Title: EGM_10790 – non-specific serine/threonine protein kinase, Macaca fascicularis [A0A2K5U411]

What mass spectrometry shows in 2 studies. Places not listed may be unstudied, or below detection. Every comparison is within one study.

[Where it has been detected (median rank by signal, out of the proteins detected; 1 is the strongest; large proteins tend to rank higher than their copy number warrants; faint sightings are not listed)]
liver — rank 1600 of 4300 (1 study)
spinal cord — rank 2100 of 5200 (1 study)
cerebral cortex — rank 2900 of 5300 (1 study)